**Drosophila melanogaster CG41128, MICOS complex subunit MIC10 [Q8SY69]**

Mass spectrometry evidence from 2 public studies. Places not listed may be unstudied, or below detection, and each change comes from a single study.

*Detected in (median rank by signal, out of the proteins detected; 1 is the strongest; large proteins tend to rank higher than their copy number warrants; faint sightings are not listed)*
- male accessory gland; rank 620 of 1500 (1 study)
- female reproductive tract; rank 830 of 1700 (1 study)

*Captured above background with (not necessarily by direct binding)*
- NeutrAvidin pull-downs of biotinylated proteins from fat body of Drosophila melanogaster larvae 0 h after wing imaginal disc ablation; Golgi Mgat2-TurboID vs cytosolic V5-TurboID labeling: 2.3x (n=3)